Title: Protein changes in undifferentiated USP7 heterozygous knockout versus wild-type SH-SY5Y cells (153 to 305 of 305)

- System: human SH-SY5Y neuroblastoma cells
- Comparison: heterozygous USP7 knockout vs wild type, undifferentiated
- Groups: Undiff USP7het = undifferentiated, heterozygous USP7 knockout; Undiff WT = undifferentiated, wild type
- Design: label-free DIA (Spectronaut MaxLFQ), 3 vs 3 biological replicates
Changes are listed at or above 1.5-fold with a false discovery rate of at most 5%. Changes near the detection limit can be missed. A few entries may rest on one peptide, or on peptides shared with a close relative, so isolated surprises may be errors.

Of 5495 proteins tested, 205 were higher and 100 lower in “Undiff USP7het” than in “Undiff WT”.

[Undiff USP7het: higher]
- GPC1, Glypican-1	2.1x
- CD81, CD81 antigen	2.1x
- UEVLD, Ubiquitin-conjugating enzyme E2 variant 3	2.1x
- PDLIM3, PDZ and LIM domain protein 3	2x
- POLE4, DNA polymerase epsilon subunit 4	2x
- LGALS3, Galectin-3	2x
- ITGA2, Integrin alpha-2	2x
- IGSF8, Immunoglobulin superfamily member 8	2x
- CNTNAP1, Contactin-associated protein 1	2x
- TMTC2, Protein O-mannosyl-transferase TMTC2	2x
- CAMK1D, Calcium/calmodulin-dependent protein kinase type 1D	2x
- ITGAV, Integrin alpha-V	2x
- MCAM, Cell surface glycoprotein MUC18	2x
- COX8A, Cytochrome c oxidase subunit 8A, mitochondrial	2x
- PLBD2, Putative phospholipase B-like 2	2x
- SLC25A40, Mitochondrial glutathione transporter SLC25A40	2x
- MEIS2, Homeobox protein Meis2	2x
- POLR2L, DNA-directed RNA polymerases I, II, and III subunit RPABC5	1.9x
- KHDRBS3, KH domain-containing, RNA-binding, signal transduction-associated protein 3	1.9x
- CLU, Clusterin	1.9x
- NRP1, Neuropilin-1	1.9x
- NME2P1, Putative nucleoside diphosphate kinase	1.9x
- PTGR1, Prostaglandin reductase 1	1.9x
- BUD23, 18S rRNA (guanine-N(7))-methyltransferase	1.9x
- PODXL, Podocalyxin	1.9x
- LACTB, Serine beta-lactamase-like protein LACTB, mitochondrial	1.9x
- LRCH4, Leucine-rich repeat and calponin homology domain-containing protein 4	1.9x
- AHNAK, Neuroblast differentiation-associated protein AHNAK	1.9x
- CAMK1, Calcium/calmodulin-dependent protein kinase type 1	1.9x
- ASL, Argininosuccinate lyase	1.9x
- CPPED1, Serine/threonine-protein phosphatase CPPED1	1.9x
- DDAH1, N(G),N(G)-dimethylarginine dimethylaminohydrolase 1	1.9x
- PPFIBP1, Liprin-beta-1	1.9x
- SEMA3C, Semaphorin-3C	1.9x
- TMF1, TATA element modulatory factor	1.9x
- IGFBP3, Insulin-like growth factor-binding protein 3	1.8x
- PRKACA, cAMP-dependent protein kinase catalytic subunit alpha	1.8x
- GCLM, Glutamate--cysteine ligase regulatory subunit	1.8x
- CAPN5, Calpain-5	1.8x
- DCTD, Deoxycytidylate deaminase	1.8x
- FMNL3, Formin-like protein 3	1.8x
- CNPY4, Protein canopy homolog 4	1.8x
- PLEKHM2, Pleckstrin homology domain-containing family M member 2	1.8x
- BLMH, Bleomycin hydrolase	1.8x
- CAP2, Adenylyl cyclase-associated protein 2	1.8x
- NEXN, Nexilin	1.8x
- OGDHL, 2-oxoglutarate dehydrogenase-like, mitochondrial	1.8x
- SDC2, Syndecan-2	1.8x
- PLA2G15, Lysosomal phospholipase A and acyltransferase	1.8x
- GMDS, GDP-mannose 4,6 dehydratase	1.8x
- LMCD1, LIM and cysteine-rich domains protein 1	1.8x
- PEX11B, Peroxisomal membrane protein 11B	1.8x
- PTGS1, Prostaglandin G/H synthase 1	1.8x
- SPR, Sepiapterin reductase	1.8x
- ANTXR1, Anthrax toxin receptor 1	1.8x
- TENM4, Teneurin-4	1.8x
- GPR107, Protein GPR107	1.8x
- RAB6B, Ras-related protein Rab-6B	1.8x
- ZFYVE19, Abscission/NoCut checkpoint regulator	1.7x
- GYG1, Glycogenin-1	1.7x
- SLC26A11, Sodium-independent sulfate anion transporter	1.7x
- AAK1, Isoform of Q2M2I8, AP2-associated protein kinase 1	1.7x
- PLCH1, 1-phosphatidylinositol 4,5-bisphosphate phosphodiesterase eta-1	1.7x
- RRAS2, Ras-related protein R-Ras2	1.7x
- KATNAL1, Katanin p60 ATPase-containing subunit A-like 1	1.7x
- KIAA2013, Uncharacterized protein KIAA2013	1.7x
- AP3B2, AP-3 complex subunit beta-2	1.7x
- LPCAT3, Lysophospholipid acyltransferase 5	1.7x
- TSC22D4, TSC22 domain family protein 4	1.7x
- ANAPC10, Anaphase-promoting complex subunit 10	1.7x
- HEBP1, Heme-binding protein 1	1.7x
- PUDP, Pseudouridine-5'-phosphatase	1.7x
- GM2A, Ganglioside GM2 activator	1.7x
- NDC1, Nucleoporin NDC1	1.7x
- MAN2B1, Lysosomal alpha-mannosidase	1.7x
- METAP2, Methionine aminopeptidase 2	1.7x
- SLC38A2, Sodium-coupled neutral amino acid symporter 2	1.7x
- FTH1, Ferritin heavy chain	1.7x
- DNAJC1, DnaJ homolog subfamily C member 1	1.7x
- SLC30A7, Zinc transporter 7	1.7x
- NEMP1, Nuclear envelope integral membrane protein 1	1.7x
- CPNE2, Copine-2	1.6x
- SMARCA2, SWI/SNF-related matrix-associated actin-dependent regulator of chromatin subfamily A member 2	1.6x
- EML3, Echinoderm microtubule-associated protein-like 3	1.6x
- H6PD, GDH/6PGL endoplasmic bifunctional protein	1.6x
- POGK, Pogo transposable element with KRAB domain	1.6x
- INPP4A, Inositol polyphosphate-4-phosphatase type I A	1.6x
- GALC, Galactocerebrosidase	1.6x
- MICAL3, [F-actin]-monooxygenase MICAL3	1.6x
- L3HYPDH, Trans-3-hydroxy-L-proline dehydratase	1.6x
- CD58, Lymphocyte function-associated antigen 3	1.6x
- RFTN1, Raftlin	1.6x
- SNX17, Sorting nexin-17	1.6x
- SMAD5, Mothers against decapentaplegic homolog 5	1.6x
- BCAT2, Branched-chain-amino-acid aminotransferase, mitochondrial	1.6x
- ARMC10, Armadillo repeat-containing protein 10	1.6x
- ADAM22, Disintegrin and metalloproteinase domain-containing protein 22	1.6x
- CAPN2, Calpain-2 catalytic subunit	1.6x
- ABR, Active breakpoint cluster region-related protein	1.6x
- KCTD12, BTB/POZ domain-containing protein KCTD12	1.6x
- ATP2B4, Plasma membrane calcium-transporting ATPase 4	1.6x
- STK26, Serine/threonine-protein kinase 26	1.6x
- AKAP12, A-kinase anchor protein 12	1.6x
- SVIL, Supervillin	1.6x
- CAST, Calpastatin	1.6x
- DNAAF5, Dynein axonemal assembly factor 5	1.6x
- VMA22, Vacuolar ATPase assembly protein VMA22	1.6x
- SNUPN, Snurportin-1	1.6x
- EPDR1, Mammalian ependymin-related protein 1	1.6x
- NDUFA3, NADH dehydrogenase [ubiquinone] 1 alpha subcomplex subunit 3	1.6x
- MED21, Mediator of RNA polymerase II transcription subunit 21	1.6x
- FLNC, Filamin-C	1.6x
- CPSF4, Cleavage and polyadenylation specificity factor subunit 4	1.6x
- GSN, Gelsolin	1.6x
- SEL1L, Protein sel-1 homolog 1	1.6x
- RAB2B, Ras-related protein Rab-2B	1.5x
- CASP3, Caspase-3	1.5x
- PSMB6, Proteasome subunit beta type-6	1.5x
- MTCH1, Isoform of Q9NZJ7, Mitochondrial carrier homolog 1	1.5x
- PPIC, Peptidyl-prolyl cis-trans isomerase C	1.5x
- STAT3, Isoform of P40763, Signal transducer and activator of transcription	1.5x
- ZYX, Zyxin	1.5x
- IMPACT, Protein IMPACT	1.5x
- ATAT1, Alpha-tubulin N-acetyltransferase 1	1.5x
- NIP7, 60S ribosome subunit biogenesis protein NIP7 homolog	1.5x
- LYSMD2, LysM and putative peptidoglycan-binding domain-containing protein 2	1.5x
- TBC1D9B, TBC1 domain family member 9B	1.5x
- TMEM192, Transmembrane protein 192	1.5x
- STXBP3, Syntaxin-binding protein 3	1.5x

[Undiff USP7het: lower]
- GPKOW, G-patch domain and KOW motifs-containing protein	1.6x
- LYAR, Cell growth-regulating nucleolar protein	1.6x
- CTCF, Transcriptional repressor CTCF	1.6x
- KNTC1, Kinetochore-associated protein 1	1.6x
- CADM1, Cell adhesion molecule 1	1.6x
- CYGB, Cytoglobin	1.6x
- BCHE, Cholinesterase	1.6x
- CHTOP, Chromatin target of PRMT1 protein	1.6x
- EXOSC3, Exosome complex component RRP40	1.6x
- H1-10, Histone H1.10	1.6x
- RTL1, Retrotransposon-like protein 1	1.6x
- ANK2, Ankyrin-2	1.5x
- PFN2, Profilin-2	1.5x
- NAP1L5, Nucleosome assembly protein 1-like 5	1.5x
- H1-0, Histone H1.0	1.5x
- CBX1, Chromobox protein homolog 1	1.5x
- PPIG, Peptidyl-prolyl cis-trans isomerase G	1.5x
- PPP3R1, Calcineurin subunit B type 1	1.5x
- MAOA, Amine oxidase [flavin-containing] A	1.5x
- TRIP12, Isoform of Q14669, E3 ubiquitin-protein ligase	1.5x
- PHOX2A, Paired mesoderm homeobox protein 2A	1.5x
- RNASEH2B, Ribonuclease H2 subunit B	1.5x
- CENPF, Centromere protein F	1.5x
- PGRMC1, Membrane-associated progesterone receptor component 1	1.5x